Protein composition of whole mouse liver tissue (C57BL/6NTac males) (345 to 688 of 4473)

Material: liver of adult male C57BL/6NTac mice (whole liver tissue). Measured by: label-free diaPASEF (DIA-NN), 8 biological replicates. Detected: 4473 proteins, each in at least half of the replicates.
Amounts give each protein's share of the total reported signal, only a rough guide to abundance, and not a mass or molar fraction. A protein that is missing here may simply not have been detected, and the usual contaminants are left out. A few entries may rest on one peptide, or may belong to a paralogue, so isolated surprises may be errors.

345. Timm10 – Mitochondrial import inner membrane translocase subunit Tim10 [P62073] | 620 ppm
346. Edf1 – Endothelial differentiation-related factor 1 [Q9JMG1] | 620 ppm
347. Etfb – Electron transfer flavoprotein subunit beta [Q9DCW4] | 620 ppm
348. Rps18 – Small ribosomal subunit protein uS13 [P62270] | 620 ppm
349. Got2 – Aspartate aminotransferase, mitochondrial [P05202] | 610 ppm
350. Fam136a – Protein FAM136A [Q9CR98] | 610 ppm
351. Naca – Nascent polypeptide-associated complex subunit alpha, muscle-specific form [P70670] | 610 ppm
352. Dr1 – Protein Dr1 [Q91WV0] | 610 ppm
353. Serpina3k – Serine protease inhibitor A3K [P07759] | 610 ppm
354. Fkbp3 – Peptidyl-prolyl cis-trans isomerase FKBP3 [Q62446] | 610 ppm
355. Cdh2 – Cadherin-2 [P15116] | 600 ppm
356. Rbpms – RNA-binding protein with multiple splicing [Q9WVB0] | 600 ppm
357. Crip2 – Cysteine-rich protein 2 [Q9DCT8] | 600 ppm
358. Hnrnpf – Heterogeneous nuclear ribonucleoprotein F [Q9Z2X1] | 600 ppm
359. Cfl1/Cfl2 – Cofilin-1 [P18760] | 590 ppm
360. Ces2a – Pyrethroid hydrolase Ces2a [Q8QZR3] | 590 ppm
361. Ndufs4 – NADH dehydrogenase [ubiquinone] iron-sulfur protein 4, mitochondrial [Q9CXZ1] | 590 ppm
362. Cd81 – CD81 antigen [P35762] | 580 ppm
363. Srsf2 – Serine/arginine-rich splicing factor 2 [Q62093] | 580 ppm
364. Srsf5/Srsf6/Srsf4 – Serine/arginine-rich splicing factor 5 [O35326] | 580 ppm
365. G3bp1 – Ras GTPase-activating protein-binding protein 1 [P97855] | 580 ppm
366. Tnks1bp1 – 182 kDa tankyrase-1-binding protein [P58871] | 580 ppm
367. Pex14 – Peroxisomal membrane protein PEX14 [Q9R0A0] | 580 ppm
368. Sgta – Small glutamine-rich tetratricopeptide repeat-containing protein alpha [Q8BJU0] | 570 ppm
369. Fubp1 – Far upstream element-binding protein 1 [Q91WJ8] | 570 ppm
370. Ndufa4 – Cytochrome c oxidase subunit NDUFA4 [Q62425] | 570 ppm
371. Chchd4 – Mitochondrial intermembrane space import and assembly protein 40 [Q8VEA4] | 570 ppm
372. Trmt112 – Multifunctional methyltransferase subunit TRM112-like protein [Q9DCG9] | 570 ppm
373. Dbnl – Drebrin-like protein [Q62418] | 570 ppm
374. Ptms – Parathymosin [Q9D0J8] | 570 ppm
375. Napg – Gamma-soluble NSF attachment protein [Q9CWZ7] | 560 ppm
376. Czib – CXXC motif containing zinc binding protein [Q8BHG2] | 560 ppm
377. Fkbp11 – Peptidyl-prolyl cis-trans isomerase FKBP11 [Q9D1M7] | 550 ppm
378. Fah – Fumarylacetoacetase [P35505] | 550 ppm
379. H4c1 – Histone H4 [P62806] | 550 ppm
380. Vcp – Transitional endoplasmic reticulum ATPase [Q01853] | 550 ppm
381. Rnh1 – Ribonuclease inhibitor [Q91VI7] | 550 ppm
382. Gpd1 – Glycerol-3-phosphate dehydrogenase [NAD(+)], cytoplasmic [P13707] | 550 ppm
383. Ubxn1 – UBX domain-containing protein 1 [Q922Y1] | 550 ppm
384. Fxn – Frataxin, mitochondrial [O35943] | 550 ppm
385. Cadm1 – Cell adhesion molecule 1 [Q8R5M8] | 540 ppm
386. Vcl – Vinculin [Q64727] | 540 ppm
387. Ddrgk1 – DDRGK domain-containing protein 1 [Q80WW9] | 540 ppm
388. Otc – Ornithine transcarbamylase, mitochondrial [P11725] | 540 ppm
389. Tpd52 – Tumor protein D52 [Q62393] | 530 ppm
390. Mug1 – Murinoglobulin-1 [P28665] | 530 ppm
391. Mycbp – c-Myc-binding protein [Q9EQS3] | 530 ppm
392. Ctsd – Cathepsin D [P18242] | 530 ppm
393. Arpp19/Ensa – cAMP-regulated phosphoprotein 19 [P56212] | 520 ppm
394. Tpm4 – Tropomyosin alpha-4 chain [Q6IRU2] | 520 ppm
395. Zc3h15 – Zinc finger CCCH domain-containing protein 15 [Q3TIV5] | 520 ppm
396. Cxadr – Coxsackievirus and adenovirus receptor homolog [P97792] | 520 ppm
397. Stard5 – StAR-related lipid transfer protein 5 [Q9EPQ7] | 520 ppm
398. Atp6v1f – V-type proton ATPase subunit F [Q9D1K2] | 520 ppm
399. Gamt – Guanidinoacetate N-methyltransferase [O35969] | 510 ppm
400. Ndufb7 – NADH dehydrogenase [ubiquinone] 1 beta subcomplex subunit 7 [Q9CR61] | 510 ppm
401. Vdac1 – Non-selective voltage-gated ion channel VDAC1 [Q60932] | 510 ppm
402. Cgn – Cingulin [P59242] | 510 ppm
403. Rpl17 – Large ribosomal subunit protein uL22 [Q9CPR4] | 510 ppm
404. Q8VE95 – UPF0598 protein C8orf82 homolog | 510 ppm
405. Mrpl50 – Large ribosomal subunit protein mL50 [Q8VDT9] | 510 ppm
406. Sdhaf4 – Succinate dehydrogenase assembly factor 4, mitochondrial [Q8BTE0] | 510 ppm
407. Txndc17 – Thioredoxin domain-containing protein 17 [Q9CQM5] | 510 ppm
408. Hmgb2/Hmgb1 – High mobility group protein B2 [P30681] | 500 ppm
409. Mbl2 – Mannose-binding protein C [P41317] | 500 ppm
410. Ubap2l – Ubiquitin-associated protein 2-like [Q80X50] | 500 ppm
411. Uchl3 – Ubiquitin carboxyl-terminal hydrolase isozyme L3 [Q9JKB1] | 500 ppm
412. Mrrf – Ribosome-recycling factor, mitochondrial [Q9D6S7] | 500 ppm
413. Mrpl40 – Large ribosomal subunit protein mL40 [Q9Z2Q5] | 500 ppm
414. Gstz1 – Maleylacetoacetate isomerase [Q9WVL0] | 500 ppm
415. Pbld2 – Phenazine biosynthesis-like domain-containing protein 2 [Q9CXN7] | 490 ppm
416. Palmd – Palmdelphin [Q9JHU2] | 490 ppm
417. Ube2v1/Ube2v2 – Ubiquitin-conjugating enzyme E2 variant 1 [Q9CZY3] | 490 ppm
418. Hnrnph1/Hnrnph2/Hnrnpf – Heterogeneous nuclear ribonucleoprotein H [O35737] | 490 ppm
419. Acaa1b/Acaa1a – 3-ketoacyl-CoA thiolase B, peroxisomal [Q8VCH0] | 480 ppm
420. Pfdn6 – Prefoldin subunit 6 [Q03958] | 480 ppm
421. Pfdn2 – Prefoldin subunit 2 [O70591] | 470 ppm
422. Pigr – Polymeric immunoglobulin receptor [O70570] | 470 ppm
423. Ndufb10 – NADH dehydrogenase [ubiquinone] 1 beta subcomplex subunit 10 [Q9DCS9] | 470 ppm
424. Acsm1 – Acyl-coenzyme A synthetase ACSM1, mitochondrial [Q91VA0] | 470 ppm
425. Fdx2 – Ferredoxin-2, mitochondrial [Q9CPW2] | 470 ppm
426. Hint2 – Adenosine 5'-monophosphoramidase HINT2 [Q9D0S9] | 470 ppm
427. Sf1 – Splicing factor 1 [Q64213] | 470 ppm
428. Lmnb1/Lmnb2/Lmna – Lamin-B1 [P14733] | 470 ppm
429. Txndc12 – Thioredoxin domain-containing protein 12 [Q9CQU0] | 460 ppm
430. Ces1f – Carboxylesterase 1F [Q91WU0] | 460 ppm
431. Fam162a – Protein FAM162A [Q9D6U8] | 460 ppm
432. Bag3 – BAG family molecular chaperone regulator 3 [Q9JLV1] | 460 ppm
433. Mien1 – Migration and invasion enhancer 1 [Q9CQ86] | 460 ppm
434. Kng1 – Kininogen-1 [O08677] | 460 ppm
435. Ctsa – Lysosomal protective protein [P16675] | 460 ppm
436. Lrp1 – Prolow-density lipoprotein receptor-related protein 1 [Q91ZX7] | 460 ppm
437. Uchl4/Uchl3 – Ubiquitin carboxyl-terminal hydrolase isozyme L4 [P58321] | 460 ppm
438. Grpel1 – GrpE protein homolog 1, mitochondrial [Q99LP6] | 460 ppm
439. Mia2 – Melanoma inhibitory activity protein 2 [Q91ZV0] | 460 ppm
440. Tbca – Tubulin-specific chaperone A [P48428] | 450 ppm
441. Cyp2f2 – Cytochrome P450 2F2 [P33267] | 450 ppm
442. Pcbp1 – Poly(rC)-binding protein 1 [P60335] | 450 ppm
443. Lamtor5 – Ragulator complex protein LAMTOR5 [Q9D1L9] | 450 ppm
444. Thrsp – Thyroid hormone-inducible hepatic protein [Q62264] | 450 ppm
445. Ctsh – Pro-cathepsin H [P49935] | 450 ppm
446. Plbd2 – Putative phospholipase B-like 2 [Q3TCN2] | 450 ppm
447. Slc25a5 – ADP/ATP translocase 2 [P51881] | 450 ppm
448. Idh3a – Isocitrate dehydrogenase [NAD] subunit alpha, mitochondrial [Q9D6R2] | 450 ppm
449. Spr – Sepiapterin reductase [Q64105] | 450 ppm
450. Ak4 – Adenylate kinase 4, mitochondrial [Q9WUR9] | 450 ppm
451. Pabpc1 – Polyadenylate-binding protein 1 [P29341] | 450 ppm
452. Chmp4b – Charged multivesicular body protein 4b [Q9D8B3] | 440 ppm
453. Yap1 – Transcriptional coactivator YAP1 [P46938] | 440 ppm
454. Nme2 – Nucleoside diphosphate kinase B [Q01768] | 440 ppm
455. Egfr – Epidermal growth factor receptor [Q01279] | 440 ppm
456. Aldh1a1 – Aldehyde dehydrogenase 1A1 [P24549] | 440 ppm
457. Ostf1 – Osteoclast-stimulating factor 1 [Q62422] | 440 ppm
458. Zyx – Zyxin [Q62523] | 440 ppm
459. Rmdn3 – Regulator of microtubule dynamics protein 3 [Q3UJU9] | 440 ppm
460. Pgls – 6-phosphogluconolactonase [Q9CQ60] | 440 ppm
461. Cth – Cystathionine gamma-lyase [Q8VCN5] | 440 ppm
462. Pdia4 – Protein disulfide-isomerase A4 [P08003] | 430 ppm
463. Commd3 – COMM domain-containing protein 3 [Q63829] | 430 ppm
464. Hopx – Homeodomain-only protein [Q8R1H0] | 430 ppm
465. Tst – Thiosulfate sulfurtransferase [P52196] | 430 ppm
466. Pacsin3 – Protein kinase C and casein kinase II substrate protein 3 [Q99JB8] | 430 ppm
467. Rbm8a – RNA-binding protein 8A [Q9CWZ3] | 430 ppm
468. Lum – Lumican [P51885] | 430 ppm
469. Psmb6 – Proteasome subunit beta type-6 [Q60692] | 430 ppm
470. Pmm2 – Phosphomannomutase 2 [Q9Z2M7] | 420 ppm
471. H2-D1 – H-2 class I histocompatibility antigen, D-B alpha chain [P01899] | 420 ppm
472. Srsf7 – Serine/arginine-rich splicing factor 7 [Q8BL97] | 420 ppm
473. Vapa – Vesicle-associated membrane protein-associated protein A [Q9WV55] | 420 ppm
474. Cmc1 – COX assembly mitochondrial protein homolog [Q9CPZ8] | 420 ppm
475. Hadhb – Trifunctional enzyme subunit beta, mitochondrial [Q99JY0] | 420 ppm
476. Serpinc1 – Antithrombin-III [P32261] | 420 ppm
477. Ndufb8 – NADH dehydrogenase [ubiquinone] 1 beta subcomplex subunit 8, mitochondrial [Q9D6J5] | 420 ppm
478. Plpbp – Pyridoxal phosphate homeostasis protein [Q9Z2Y8] | 420 ppm
479. Mdh2 – Malate dehydrogenase, mitochondrial [P08249] | 420 ppm
480. Cyp2d10 – Cytochrome P450 2D10 [P24456] | 420 ppm
481. Rbm3 – RNA-binding protein 3 [O89086] | 410 ppm
482. Txnl1 – Thioredoxin-like protein 1 [Q8CDN6] | 410 ppm
483. Pgam1 – Phosphoglycerate mutase 1 [Q9DBJ1] | 410 ppm
484. Dap – Death-associated protein 1 [Q91XC8] | 410 ppm
485. Tf – Serotransferrin [Q921I1] | 410 ppm
486. S100a1 – Protein S100-A1 [P56565] | 410 ppm
487. Nudc – Nuclear migration protein nudC [O35685] | 410 ppm
488. Rhoc/Rhoa – Rho-related GTP-binding protein RhoC [Q62159] | 410 ppm
489. Psmc1 – 26S proteasome regulatory subunit 4 [P62192] | 410 ppm
490. Ndufa2 – NADH dehydrogenase [ubiquinone] 1 alpha subcomplex subunit 2 [Q9CQ75] | 400 ppm
491. Glyat – Glycine N-acyltransferase [Q91XE0] | 400 ppm
492. Aldh4a1 – Delta-1-pyrroline-5-carboxylate dehydrogenase, mitochondrial [Q8CHT0] | 400 ppm
493. Idi1 – Isopentenyl-diphosphate Delta-isomerase 1 [P58044] | 400 ppm
494. Pyurf – Protein preY, mitochondrial [Q9D1C3] | 400 ppm
495. Dpy30 – Protein dpy-30 homolog [Q99LT0] | 400 ppm
496. Gnmt – Glycine N-methyltransferase [Q9QXF8] | 400 ppm
497. Gc – Vitamin D-binding protein [P21614] | 390 ppm
498. Fth1 – Ferritin heavy chain [P09528] | 390 ppm
499. Tor1aip1 – Torsin-1A-interacting protein 1 [Q921T2] | 390 ppm
500. Isca2 – Iron-sulfur cluster assembly 2 homolog, mitochondrial [Q9DCB8] | 390 ppm
501. Akt1s1 – Proline-rich AKT1 substrate 1 [Q9D1F4] | 390 ppm
502. Stx12 – Syntaxin-12 [Q9ER00] | 390 ppm
503. Cox17 – Cytochrome c oxidase copper chaperone [P56394] | 390 ppm
504. Snap29 – Synaptosomal-associated protein 29 [Q9ERB0] | 390 ppm
505. Thrap3 – Thyroid hormone receptor-associated protein 3 [Q569Z6] | 390 ppm
506. Tmod3 – Tropomodulin-3 [Q9JHJ0] | 390 ppm
507. Ces2e/Ces2c – Pyrethroid hydrolase Ces2e [Q8BK48] | 390 ppm
508. Synj2bp – Synaptojanin-2-binding protein [Q9D6K5] | 380 ppm
509. Phb1 – Prohibitin 1 [P67778] | 380 ppm
510. Selenbp2 – Selenium-binding protein 2 [Q63836] | 380 ppm
511. Nt5c – 5'(3')-deoxyribonucleotidase, cytosolic type [Q9JM14] | 380 ppm
512. Hmox2 – Heme oxygenase 2 [O70252] | 380 ppm
513. Atp6v1e1 – V-type proton ATPase subunit E 1 [P50518] | 380 ppm
514. Mrps6 – Small ribosomal subunit protein bS6m [P58064] | 380 ppm
515. Cisd2 – CDGSH iron-sulfur domain-containing protein 2 [Q9CQB5] | 380 ppm
516. Cbr1 – Carbonyl reductase [NADPH] 1 [P48758] | 380 ppm
517. Asl – Argininosuccinate lyase [Q91YI0] | 370 ppm
518. Mcee – Methylmalonyl-CoA epimerase, mitochondrial [Q9D1I5] | 370 ppm
519. Clns1a – Methylosome subunit pICln [Q61189] | 370 ppm
520. Map2k2 – Dual specificity mitogen-activated protein kinase kinase 2 [Q63932] | 370 ppm
521. Eif4ebp2 – Eukaryotic translation initiation factor 4E-binding protein 2 [P70445] | 370 ppm
522. Ces1e/Ces1f – Carboxylesterase 1E [Q64176] | 370 ppm
523. Snap23 – Synaptosomal-associated protein 23 [O09044] | 370 ppm
524. Ppm1b – Protein phosphatase 1B [P36993] | 370 ppm
525. Mix23 – Protein MIX23 [Q8R3Q6] | 360 ppm
526. Rpe – Ribulose-phosphate 3-epimerase [Q8VEE0] | 360 ppm
527. Cyp2d9 – Cytochrome P450 2D9 [P11714] | 360 ppm
528. Cisd1 – CDGSH iron-sulfur domain-containing protein 1 [Q91WS0] | 360 ppm
529. Adh5 – Alcohol dehydrogenase class-3 [P28474] | 360 ppm
530. Tuba1c – Tubulin alpha-1C chain [P68373] | 360 ppm
531. Dmgdh – Dimethylglycine dehydrogenase, mitochondrial [Q9DBT9] | 360 ppm
532. Ces1c/Ces1/Ces1d – Carboxylesterase 1C [P23953] | 360 ppm
533. Mrpl58 – Large ribosomal subunit protein mL62 [Q8R035] | 360 ppm
534. Dek – Protein DEK [Q7TNV0] | 360 ppm
535. Eea1 – Early endosome antigen 1 [Q8BL66] | 350 ppm
536. Bclaf1 – Bcl-2-associated transcription factor 1 [Q8K019] | 350 ppm
537. Cd82 – CD82 antigen [P40237] | 350 ppm
538. Tpr – Nucleoprotein TPR [F6ZDS4] | 350 ppm
539. Ik – Protein Red [Q9Z1M8] | 350 ppm
540. Gadd45gip1 – Large ribosomal subunit protein mL64 [Q9CR59] | 350 ppm
541. Ugt2b17 – UDP-glucuronosyltransferase 2B17 [P17717] | 350 ppm
542. Fau – Ubiquitin-like FUBI-ribosomal protein eS30 fusion protein [P62862] | 350 ppm
543. Pcyt1a – Choline-phosphate cytidylyltransferase A [P49586] | 350 ppm
544. Arpc5 – Actin-related protein 2/3 complex subunit 5 [Q9CPW4] | 350 ppm
545. Tuba4a/Tuba1c – Tubulin alpha-4A chain [P68368] | 350 ppm
546. Atg3 – Ubiquitin-like-conjugating enzyme ATG3 [Q9CPX6] | 350 ppm
547. Grhpr – Glyoxylate reductase/hydroxypyruvate reductase [Q91Z53] | 350 ppm
548. Efhd2 – EF-hand domain-containing protein D2 [Q9D8Y0] | 350 ppm
549. Ece1 – Endothelin-converting enzyme 1 [Q4PZA2] | 350 ppm
550. Srsf9 – Serine/arginine-rich splicing factor 9 [Q9D0B0] | 350 ppm
551. Cd2ap – CD2-associated protein [Q9JLQ0] | 350 ppm
552. Gcsh – Glycine cleavage system H protein, mitochondrial [Q91WK5] | 350 ppm
553. Bst2 – Bone marrow stromal antigen 2 [Q8R2Q8] | 350 ppm
554. Acaa1a – 3-ketoacyl-CoA thiolase A, peroxisomal [Q921H8] | 350 ppm
555. Mmab – Corrinoid adenosyltransferase MMAB [Q9D273] | 340 ppm
556. Aldh6a1 – Methylmalonate-semialdehyde/malonate-semialdehyde dehydrogenase [acylating], mitochondrial [Q9EQ20] | 340 ppm
557. Eif4g1 – Eukaryotic translation initiation factor 4 gamma 1 [Q6NZJ6] | 340 ppm
558. Gns – N-acetylglucosamine-6-sulfatase [Q8BFR4] | 340 ppm
559. Habp4 – Intracellular hyaluronan-binding protein 4 [Q9JKS5] | 340 ppm
560. Sri – Sorcin [Q6P069] | 340 ppm
561. Acat1 – Acetyl-CoA acetyltransferase, mitochondrial [Q8QZT1] | 340 ppm
562. Cnpy3 – Protein canopy homolog 3 [Q9DAU1] | 340 ppm
563. Ces3b – Carboxylesterase 3B [Q8VCU1] | 340 ppm
564. S100a9 – Protein S100-A9 [P31725] | 340 ppm
565. Washc2 – WASH complex subunit 2 [Q6PGL7] | 340 ppm
566. Acy1 – Aminoacylase-1 [Q99JW2] | 340 ppm
567. Lmna – Prelamin-A/C [P48678] | 340 ppm
568. Tubb5 – Tubulin beta-5 chain [P99024] | 330 ppm
569. Nucb2 – Nucleobindin-2 [P81117] | 330 ppm
570. Mrps34 – Small ribosomal subunit protein mS34 [Q9JIK9] | 330 ppm
571. Golga2 – Golgin subfamily A member 2 [Q921M4] | 330 ppm
572. Ldhd – Probable D-lactate dehydrogenase, mitochondrial [Q7TNG8] | 330 ppm
573. Hexim1 – Protein HEXIM1 [Q8R409] | 330 ppm
574. Stard10 – START domain-containing protein 10 [Q9JMD3] | 330 ppm
575. Lsm8 – U6 snRNA-associated Sm-like protein LSm8 [Q6ZWM4] | 330 ppm
576. S100a11 – Protein S100-A11 [P50543] | 330 ppm
577. Hagh – Hydroxyacylglutathione hydrolase, mitochondrial [Q99KB8] | 330 ppm
578. Ces1d – Carboxylesterase 1D [Q8VCT4] | 330 ppm
579. Stx7 – Syntaxin-7 [O70439] | 330 ppm
580. Iah1 – Isoamyl acetate-hydrolyzing esterase 1 homolog [Q9DB29] | 330 ppm
581. Pex5 – Peroxisomal targeting signal 1 receptor [O09012] | 330 ppm
582. Fkbp1a – Peptidyl-prolyl cis-trans isomerase FKBP1A [P26883] | 330 ppm
583. Acp1 – Low molecular weight phosphotyrosine protein phosphatase [Q9D358] | 330 ppm
584. Lrrfip1 – Leucine-rich repeat flightless-interacting protein 1 [Q3UZ39] | 320 ppm
585. Des – Desmin [P31001] | 320 ppm
586. Ephx2 – Bifunctional epoxide hydrolase 2 [P34914] | 320 ppm
587. Slirp – SRA stem-loop-interacting RNA-binding protein, mitochondrial [Q9D8T7] | 320 ppm
588. Cda – Cytidine deaminase [P56389] | 320 ppm
589. Ppm1g – Protein phosphatase 1G [Q61074] | 320 ppm
590. Ppa2 – Inorganic pyrophosphatase 2, mitochondrial [Q91VM9] | 320 ppm
591. Dbt – Lipoamide acyltransferase component of branched-chain alpha-keto acid dehydrogenase complex, mitochondrial [P53395] | 320 ppm
592. Prdx2 – Peroxiredoxin-2 [Q61171] | 320 ppm
593. Ndufb1 – NADH dehydrogenase [ubiquinone] 1 beta subcomplex subunit 1 [P0DN34] | 320 ppm
594. Mrpl41 – Large ribosomal subunit protein mL41 [Q9CQN7] | 320 ppm
595. Pdhx – Pyruvate dehydrogenase protein X component, mitochondrial [Q8BKZ9] | 320 ppm
596. Glb1 – Beta-galactosidase [P23780] | 310 ppm
597. Tsc22d1 – TSC22 domain family protein 1 [P62500] | 310 ppm
598. Rnaset2a/Rnaset2b – Ribonuclease T2-A [C0HKG5] | 310 ppm
599. Cd38 – ADP-ribosyl cyclase/cyclic ADP-ribose hydrolase 1 [P56528] | 310 ppm
600. Flnb – Filamin-B [Q80X90] | 310 ppm
601. Tubb2a – Tubulin beta-2A chain [Q7TMM9] | 310 ppm
602. Cdc42ep4 – Cdc42 effector protein 4 [Q9JM96] | 310 ppm
603. Thtpa – Thiamine-triphosphatase [Q8JZL3] | 310 ppm
604. Arfgap2 – ADP-ribosylation factor GTPase-activating protein 2 [Q99K28] | 310 ppm
605. Man2b1 – Lysosomal alpha-mannosidase [O09159] | 310 ppm
606. Pdia2 – Protein disulfide-isomerase A2 [D3Z6P0] | 310 ppm
607. Igkc – Immunoglobulin kappa constant [P01837] | 310 ppm
608. Ctnna1 – Catenin alpha-1 [P26231] | 310 ppm
609. Gng12 – Guanine nucleotide-binding protein G(I)/G(S)/G(O) subunit gamma-12 [Q9DAS9] | 300 ppm
610. Chmp5 – Charged multivesicular body protein 5 [Q9D7S9] | 300 ppm
611. Pcnp – PEST proteolytic signal-containing nuclear protein [Q6P8I4] | 300 ppm
612. Mia3 – Transport and Golgi organization protein 1 homolog [Q8BI84] | 300 ppm
613. Chchd2 – Coiled-coil-helix-coiled-coil-helix domain-containing protein 2 [Q9D1L0] | 300 ppm
614. Bid – BH3-interacting domain death agonist [P70444] | 300 ppm
615. Atp5mf – ATP synthase F(0) complex subunit f, mitochondrial [P56135] | 300 ppm
616. Sec31a – Protein transport protein Sec31A [Q3UPL0] | 300 ppm
617. Pah – Phenylalanine-4-hydroxylase [P16331] | 300 ppm
618. Prrc2c – Protein PRRC2C [Q3TLH4] | 300 ppm
619. Grn – Progranulin [P28798] | 300 ppm
620. Cstf2 – Cleavage stimulation factor subunit 2 [Q8BIQ5] | 300 ppm
621. Rps5 – Small ribosomal subunit protein uS7 [P97461] | 300 ppm
622. Larp4 – La-related protein 4 [Q8BWW4] | 300 ppm
623. Fgg – Fibrinogen gamma chain [Q8VCM7] | 300 ppm
624. Ywhaq – 14-3-3 protein theta [P68254] | 300 ppm
625. Cfdp1 – Craniofacial development protein 1 [O88271] | 300 ppm
626. Hspb8 – Heat shock protein beta-8 [Q9JK92] | 300 ppm
627. Tfe3 – Transcription factor E3 [Q64092] | 300 ppm
628. Dld – Dihydrolipoyl dehydrogenase, mitochondrial [O08749] | 290 ppm
629. Eci1 – Enoyl-CoA delta isomerase 1, mitochondrial [P42125] | 290 ppm
630. Ubap1 – Ubiquitin-associated protein 1 [Q8BH48] | 290 ppm
631. Khk – Ketohexokinase [P97328] | 290 ppm
632. Vamp8 – Vesicle-associated membrane protein 8 [O70404] | 290 ppm
633. Rpl23a – Large ribosomal subunit protein uL23 [P62751] | 290 ppm
634. Eef2 – Elongation factor 2 [P58252] | 290 ppm
635. Agmat – Guanidino acid hydrolase, mitochondrial [A2AS89] | 290 ppm
636. Erp29 – Endoplasmic reticulum resident protein 29 [P57759] | 290 ppm
637. Zbtb8os – Protein archease [Q505B7] | 290 ppm
638. Itga5 – Integrin alpha-5 [P11688] | 290 ppm
639. Safb/Safb2 – Scaffold attachment factor B1 [D3YXK2] | 280 ppm
640. Epn1 – Epsin-1 [Q80VP1] | 280 ppm
641. Nup62 – Nuclear pore glycoprotein p62 [Q63850] | 280 ppm
642. Hyou1 – Hypoxia up-regulated protein 1 [Q9JKR6] | 280 ppm
643. Rpl12 – Large ribosomal subunit protein uL11 [P35979] | 280 ppm
644. Rpl4 – Large ribosomal subunit protein uL4 [Q9D8E6] | 280 ppm
645. Pex39 – Peroxisomal biogenesis factor 39 [Q9D727] | 280 ppm
646. Hmga1 – High mobility group protein HMG-I/HMG-Y [P17095] | 280 ppm
647. Sec14l2 – SEC14-like protein 2 [Q99J08] | 280 ppm
648. Fasn – Fatty acid synthase [P19096] | 280 ppm
649. Syap1 – Synapse-associated protein 1 [Q9D5V6] | 280 ppm
650. Pacsin2 – Protein kinase C and casein kinase substrate in neurons protein 2 [Q9WVE8] | 280 ppm
651. Lonp1 – Lon protease homolog, mitochondrial [Q8CGK3] | 280 ppm
652. Hypk – Huntingtin-interacting protein K [Q9CR41] | 280 ppm
653. Sh3gl1 – Endophilin-A2 [Q62419] | 280 ppm
654. Qdpr – Dihydropteridine reductase [Q8BVI4] | 280 ppm
655. Tmem30a – Cell cycle control protein 50A [Q8VEK0] | 280 ppm
656. Mcrip2 – MAPK regulated corepressor interacting protein 2 [Q9CQB2] | 280 ppm
657. Ifitm3 – Interferon-induced transmembrane protein 3 [Q9CQW9] | 270 ppm
658. Anp32e – Acidic leucine-rich nuclear phosphoprotein 32 family member E [P97822] | 270 ppm
659. Ndufs5 – NADH dehydrogenase [ubiquinone] iron-sulfur protein 5 [Q99LY9] | 270 ppm
660. Vps4b/Vps4a – Vacuolar protein sorting-associated protein 4B [P46467] | 270 ppm
661. Rad23a/Rad23b – UV excision repair protein RAD23 homolog A [P54726] | 270 ppm
662. Znrd2 – Protein ZNRD2 [P56873] | 270 ppm
663. Sorbs2 – Sorbin and SH3 domain-containing protein 2 [Q3UTJ2] | 270 ppm
664. Hadha – Trifunctional enzyme subunit alpha, mitochondrial [Q8BMS1] | 270 ppm
665. Glrx – Glutaredoxin-1 [Q9QUH0] | 270 ppm
666. Rwdd1 – RWD domain-containing protein 1 [Q9CQK7] | 270 ppm
667. Pfdn1 – Prefoldin subunit 1 [Q9CWM4] | 270 ppm
668. Ciapin1 – Anamorsin [Q8WTY4] | 270 ppm
669. Hnrnpdl – Heterogeneous nuclear ribonucleoprotein D-like [Q9Z130] | 270 ppm
670. Fcgr2 – Low affinity immunoglobulin gamma Fc region receptor II [P08101] | 270 ppm
671. Bin1 – Myc box-dependent-interacting protein 1 [O08539] | 270 ppm
672. Icam1 – Intercellular adhesion molecule 1 [P13597] | 270 ppm
673. Jpt2 – Jupiter microtubule associated homolog 2 [Q6PGH2] | 270 ppm
674. Gck – Hexokinase-4 [P52792] | 270 ppm
675. Blvrb – Flavin reductase (NADPH) [Q923D2] | 270 ppm
676. Ywhab – 14-3-3 protein beta/alpha [Q9CQV8] | 270 ppm
677. Pla2g12b – Group XIIB secretory phospholipase A2-like protein [Q99P27] | 270 ppm
678. Cyp2a12 – Cytochrome P450 2A12 [P56593] | 270 ppm
679. Ngp – Neutrophilic granule protein [O08692] | 270 ppm
680. Cd1d1 – Antigen-presenting glycoprotein CD1d1 [P11609] | 260 ppm
681. Kyat3 – Kynurenine--oxoglutarate transaminase 3 [Q71RI9] | 260 ppm
682. Atp1a1 – Sodium/potassium-transporting ATPase subunit alpha-1 [Q8VDN2] | 260 ppm
683. Snw1 – SNW domain-containing protein 1 [Q9CSN1] | 260 ppm
684. Pc – Pyruvate carboxylase, mitochondrial [Q05920] | 260 ppm
685. Ybx3 – Y-box-binding protein 3 [Q9JKB3] | 260 ppm
686. Denr – Density-regulated protein [Q9CQJ6] | 260 ppm
687. Cbx3/Cbx1 – Chromobox protein homolog 3 [P23198] | 260 ppm
688. Cyp2e1 – Cytochrome P450 2E1 [Q05421] | 260 ppm